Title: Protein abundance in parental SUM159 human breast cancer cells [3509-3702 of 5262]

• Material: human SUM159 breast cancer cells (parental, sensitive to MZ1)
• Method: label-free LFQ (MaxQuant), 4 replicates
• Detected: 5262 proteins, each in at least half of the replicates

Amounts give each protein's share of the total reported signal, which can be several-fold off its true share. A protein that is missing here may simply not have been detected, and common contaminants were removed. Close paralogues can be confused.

3509. MIEN1 Migration and invasion enhancer 1; 13 ppm
3510. SLC2A3/SLC2A14 Solute carrier family 2, facilitated glucose transporter member 3; 13 ppm
3511. CNOT2 CCR4-NOT transcription complex subunit 2; 13 ppm
3512. GINS3 DNA replication complex GINS protein PSF3; 13 ppm
3513. ZNHIT6 Box C/D snoRNA protein 1; 13 ppm
3514. EOGT EGF domain-specific O-linked N-acetylglucosamine transferase; 13 ppm
3515. TRAPPC5 Trafficking protein particle complex subunit 5; 13 ppm
3516. EP400 E1A-binding protein p400; 13 ppm
3517. MPZL1 Myelin protein zero-like protein 1; 13 ppm, seen in 3 of 4
3518. SLC14A1 Urea transporter 1; 13 ppm, seen in 3 of 4
3519. VCAM1 Vascular cell adhesion protein 1; 13 ppm
3520. EED Polycomb protein EED; 13 ppm
3521. DNM3 Dynamin-3; 13 ppm
3522. ALG1 Chitobiosyldiphosphodolichol beta-mannosyltransferase; 13 ppm
3523. ATF7IP Activating transcription factor 7-interacting protein 1; 13 ppm
3524. LCLAT1 Lysocardiolipin acyltransferase 1; 13 ppm
3525. RILPL1 RILP-like protein 1; 13 ppm
3526. THOC6 THO complex subunit 6; 12 ppm
3527. KIDINS220 Kinase D-interacting substrate of 220 kDa; 12 ppm
3528. ELOA Elongin-A; 12 ppm
3529. EIF1B Eukaryotic translation initiation factor 1b; 12 ppm
3530. BET1 BET1 homolog; 12 ppm
3531. MCAT Malonyl-CoA-acyl carrier protein transacylase, mitochondrial; 12 ppm
3532. UBE2Q1 Ubiquitin-conjugating enzyme E2 Q1; 12 ppm
3533. INTS4 Integrator complex subunit 4; 12 ppm
3534. RIOX1 Ribosomal oxygenase 1; 12 ppm
3535. ANKMY2 Ankyrin repeat and MYND domain-containing protein 2; 12 ppm
3536. SLC12A2 Solute carrier family 12 member 2; 12 ppm
3537. MGME1 Mitochondrial genome maintenance exonuclease 1; 12 ppm
3538. MARCKSL1 MARCKS-related protein; 12 ppm
3539. BAG4 BAG family molecular chaperone regulator 4; 12 ppm
3540. MTHFS 5-formyltetrahydrofolate cyclo-ligase; 12 ppm
3541. DNAJC21 DnaJ homolog subfamily C member 21; 12 ppm
3542. CGAS Cyclic GMP-AMP synthase; 12 ppm
3543. POLR2G DNA-directed RNA polymerase II subunit RPB7; 12 ppm
3544. FUNDC2 FUN14 domain-containing protein 2; 12 ppm
3545. ARFGEF2 Brefeldin A-inhibited guanine nucleotide-exchange protein 2; 12 ppm
3546. MRC2 C-type mannose receptor 2; 12 ppm
3547. HOMER3 Homer protein homolog 3; 12 ppm
3548. CEP97 Centrosomal protein of 97 kDa; 12 ppm
3549. SKIC2 Superkiller complex protein 2; 12 ppm
3550. ATPAF1 ATP synthase mitochondrial F1 complex assembly factor 1; 12 ppm
3551. TMEM30A Cell cycle control protein 50A; 12 ppm
3552. FNDC3A Fibronectin type-III domain-containing protein 3A; 12 ppm
3553. KDM2A Lysine-specific demethylase 2A; 12 ppm
3554. DHX57 Putative ATP-dependent RNA helicase DHX57; 12 ppm
3555. NDUFB8 NADH dehydrogenase [ubiquinone] 1 beta subcomplex subunit 8, mitochondrial; 12 ppm
3556. MED1 Mediator of RNA polymerase II transcription subunit 1; 12 ppm
3557. VPS53 Vacuolar protein sorting-associated protein 53 homolog; 12 ppm
3558. DUS3L tRNA-dihydrouridine(47) synthase [NAD(P)(+)]-like; 12 ppm
3559. SPOUT1 28S rRNA (uridine-N(3))-methyltransferase; 12 ppm
3560. KDM5C Lysine-specific demethylase 5C; 12 ppm
3561. MRPS33 Small ribosomal subunit protein mS33; 12 ppm
3562. DNAJB12 DnaJ homolog subfamily B member 12; 12 ppm
3563. ARHGEF10 Rho guanine nucleotide exchange factor 10; 12 ppm
3564. ZC3H14 Zinc finger CCCH domain-containing protein 14; 12 ppm
3565. NDUFA7 NADH dehydrogenase [ubiquinone] 1 alpha subcomplex subunit 7; 12 ppm
3566. MVB12A Multivesicular body subunit 12A; 12 ppm
3567. TBC1D2 TBC1 domain family member 2A; 12 ppm
3568. GPN1 GPN-loop GTPase 1; 12 ppm
3569. TFCP2 Alpha-globin transcription factor CP2; 12 ppm
3570. NDUFAF3 NADH dehydrogenase [ubiquinone] 1 alpha subcomplex assembly factor 3; 12 ppm
3571. VPS52 Vacuolar protein sorting-associated protein 52 homolog; 12 ppm
3572. EPM2AIP1 EPM2A-interacting protein 1; 12 ppm
3573. RIGI Antiviral innate immune response receptor RIG-I; 12 ppm
3574. ABI1 Abl interactor 1; 12 ppm
3575. RBPJ Recombining binding protein suppressor of hairless; 12 ppm
3576. ANXA8 Annexin A8; 12 ppm
3577. TOR1B Torsin-1B; 12 ppm
3578. AKT1 RAC-alpha serine/threonine-protein kinase; 12 ppm
3579. GLTP Glycolipid transfer protein; 12 ppm
3580. MBLAC2 Acyl-coenzyme A thioesterase MBLAC2; 12 ppm
3581. MED12 Mediator of RNA polymerase II transcription subunit 12; 12 ppm
3582. RABEP1 Rab GTPase-binding effector protein 1; 12 ppm
3583. BUD31 Protein BUD31 homolog; 12 ppm
3584. SCOC Short coiled-coil protein; 12 ppm
3585. B3GAT3 Galactosylgalactosylxylosylprotein 3-beta-glucuronosyltransferase 3; 12 ppm
3586. OCRL Inositol polyphosphate 5-phosphatase OCRL; 12 ppm
3587. PSPH Phosphoserine phosphatase; 12 ppm
3588. PPIG Peptidyl-prolyl cis-trans isomerase G; 12 ppm
3589. PEX19 Peroxisomal biogenesis factor 19; 12 ppm
3590. ITPRIP Inositol 1,4,5-trisphosphate receptor-interacting protein; 12 ppm
3591. PTPRF Receptor-type tyrosine-protein phosphatase F; 12 ppm
3592. NEDD4L E3 ubiquitin-protein ligase NEDD4-like; 12 ppm
3593. ADO 2-aminoethanethiol dioxygenase; 12 ppm
3594. PDK1 [Pyruvate dehydrogenase (acetyl-transferring)] kinase isozyme 1, mitochondrial; 12 ppm
3595. BCKDK Branched-chain alpha-ketoacid dehydrogenase kinase; 12 ppm
3596. RCC1L RCC1-like G exchanging factor-like protein; 12 ppm
3597. LANCL2 LanC-like protein 2; 12 ppm
3598. APPL2 DCC-interacting protein 13-beta; 12 ppm
3599. HTT Huntingtin; 12 ppm
3600. VMA21 Vacuolar ATPase assembly integral membrane protein VMA21; 12 ppm
3601. LRRC57 Leucine-rich repeat-containing protein 57; 12 ppm
3602. ADA Adenosine deaminase; 12 ppm
3603. RTN4IP1 NAD(P)H oxidoreductase RTN4IP1, mitochondrial; 12 ppm
3604. RPS19BP1 Active regulator of SIRT1; 12 ppm
3605. BRK1 Protein BRICK1; 12 ppm
3606. DLGAP4 Disks large-associated protein 4; 12 ppm
3607. TRAPPC8 Trafficking protein particle complex subunit 8; 12 ppm
3608. GFER FAD-linked sulfhydryl oxidase ALR; 12 ppm
3609. EI24 Etoposide-induced protein 2.4 homolog; 12 ppm
3610. ITSN1 Intersectin-1; 12 ppm
3611. TMEM11 Transmembrane protein 11, mitochondrial; 12 ppm
3612. BET1L BET1-like protein; 12 ppm
3613. ADD1 Alpha-adducin; 12 ppm
3614. IMP4 U3 small nucleolar ribonucleoprotein protein IMP4; 12 ppm
3615. SMARCAD1 SWI/SNF-related matrix-associated actin-dependent regulator of chromatin subfamily A containing DEAD/H box 1; 12 ppm
3616. INTS10 Integrator complex subunit 10; 12 ppm
3617. FBXO22 F-box only protein 22; 12 ppm
3618. TRIP4 Activating signal cointegrator 1; 12 ppm
3619. MPDU1 Mannose-P-dolichol utilization defect 1 protein; 12 ppm
3620. SMAD4 Mothers against decapentaplegic homolog 4; 12 ppm
3621. CHRAC1 Chromatin accessibility complex protein 1; 12 ppm
3622. SCLY Selenocysteine lyase; 12 ppm
3623. CERT1 Ceramide transfer protein; 12 ppm
3624. POGZ Pogo transposable element with ZNF domain; 12 ppm
3625. UBE2H Ubiquitin-conjugating enzyme E2 H; 12 ppm
3626. ZC3HC1 Zinc finger C3HC-type protein 1; 12 ppm
3627. RNASEH2A Ribonuclease H2 subunit A; 12 ppm
3628. CNOT7 CCR4-NOT transcription complex subunit 7; 11 ppm
3629. SP100 Nuclear autoantigen Sp-100; 11 ppm
3630. LYRM7 Complex III assembly factor LYRM7; 11 ppm
3631. ARPP19 cAMP-regulated phosphoprotein 19; 11 ppm
3632. SREK1 Splicing regulatory glutamine/lysine-rich protein 1; 11 ppm
3633. CCDC134 Coiled-coil domain-containing protein 134; 11 ppm
3634. ECD Protein ecdysoneless homolog; 11 ppm
3635. NGLY1 Peptide-N(4)-(N-acetyl-beta-glucosaminyl)asparagine amidase; 11 ppm
3636. PTGR3 Prostaglandin reductase 3; 11 ppm
3637. NUDT4 Diphosphoinositol polyphosphate phosphohydrolase 2; 11 ppm
3638. NAA30 N-alpha-acetyltransferase 30; 11 ppm
3639. SARS2 Serine--tRNA ligase, mitochondrial; 11 ppm
3640. HMMR Hyaluronan mediated motility receptor; 11 ppm
3641. SDC4 Syndecan-4; 11 ppm, seen in 3 of 4
3642. PALS1 Protein PALS1; 11 ppm
3643. ZFYVE16 Zinc finger FYVE domain-containing protein 16; 11 ppm
3644. RTL8C/RTL8B Retrotransposon Gag-like protein 8C; 11 ppm
3645. EIPR1 EARP and GARP complex-interacting protein 1; 11 ppm
3646. MRPL22 Large ribosomal subunit protein uL22m; 11 ppm
3647. TAF6 Transcription initiation factor TFIID subunit 6; 11 ppm
3648. IQSEC2 IQ motif and SEC7 domain-containing protein 2; 11 ppm
3649. COMMD4 COMM domain-containing protein 4; 11 ppm
3650. CRIP2 Cysteine-rich protein 2; 11 ppm
3651. SRP19 Signal recognition particle 19 kDa protein; 11 ppm
3652. CCNB2 G2/mitotic-specific cyclin-B2; 11 ppm
3653. GOLT1B Vesicle transport protein GOT1B; 11 ppm
3654. VPS37B Vacuolar protein sorting-associated protein 37B; 11 ppm
3655. SLC44A1 Choline transporter-like protein 1; 11 ppm
3656. PHC2 Polyhomeotic-like protein 2; 11 ppm
3657. RAP2C Ras-related protein Rap-2c; 11 ppm
3658. LMO7 LIM domain only protein 7; 11 ppm
3659. RAF1 RAF proto-oncogene serine/threonine-protein kinase; 11 ppm
3660. CDC42EP4 Cdc42 effector protein 4; 11 ppm
3661. NBEA Neurobeachin; 11 ppm
3662. RAB4A Ras-related protein Rab-4A; 11 ppm
3663. CLCN7 H(+)/Cl(-) exchange transporter 7; 11 ppm
3664. SELENOO Protein adenylyltransferase SelO, mitochondrial; 11 ppm
3665. SNTB1 Beta-1-syntrophin; 11 ppm
3666. CHCHD1 Small ribosomal subunit protein mS37; 11 ppm
3667. ZNFX1 NFX1-type zinc finger-containing protein 1; 11 ppm
3668. BLOC1S3 Biogenesis of lysosome-related organelles complex 1 subunit 3; 11 ppm
3669. YTHDC1 YTH domain-containing protein 1; 11 ppm
3670. FNBP4 Formin-binding protein 4; 11 ppm
3671. SPECC1L Cytospin-A; 11 ppm
3672. AKR1B10 Aldo-keto reductase family 1 member B10; 11 ppm
3673. CROT Peroxisomal carnitine O-octanoyltransferase; 11 ppm
3674. UBQLN4 Ubiquilin-4; 11 ppm
3675. RBM42 RNA-binding protein 42; 11 ppm
3676. UBR1 E3 ubiquitin-protein ligase UBR1; 11 ppm
3677. STK4 Serine/threonine-protein kinase 4; 11 ppm
3678. MRPL20 Large ribosomal subunit protein bL20m; 11 ppm
3679. HAUS6 HAUS augmin-like complex subunit 6; 11 ppm
3680. POFUT2 GDP-fucose protein O-fucosyltransferase 2; 11 ppm
3681. TBC1D24 TBC1 domain family member 24; 11 ppm
3682. TENM3 Teneurin-3; 11 ppm
3683. COX15 Heme A synthase COX15; 11 ppm
3684. STXBP5 Syntaxin-binding protein 5; 11 ppm
3685. NT5DC3 5'-nucleotidase domain-containing protein 3; 11 ppm
3686. MAST2 Microtubule-associated serine/threonine-protein kinase 2; 11 ppm
3687. USP28 Ubiquitin carboxyl-terminal hydrolase 28; 11 ppm
3688. SPATS2L SPATS2-like protein; 11 ppm
3689. FKBP14 Peptidyl-prolyl cis-trans isomerase FKBP14; 11 ppm
3690. CNOT11 CCR4-NOT transcription complex subunit 11; 11 ppm
3691. RBM5 RNA-binding protein 5; 11 ppm
3692. MICU2 Calcium uptake protein 2, mitochondrial; 11 ppm
3693. CBX8 Chromobox protein homolog 8; 11 ppm
3694. GNPDA2 Glucosamine-6-phosphate deaminase 2; 11 ppm
3695. FNTB Protein farnesyltransferase subunit beta; 11 ppm
3696. CDC40 Pre-mRNA-processing factor 17; 11 ppm
3697. CEP55 Centrosomal protein of 55 kDa; 11 ppm
3698. HPSE Heparanase; 11 ppm
3699. CDC34 Ubiquitin-conjugating enzyme E2 R1; 11 ppm
3700. GPALPP1 GPALPP motifs-containing protein 1; 11 ppm
3701. BCKDHA 2-oxoisovalerate dehydrogenase subunit alpha, mitochondrial; 11 ppm
3702. MTMR12 Myotubularin-related protein 12; 11 ppm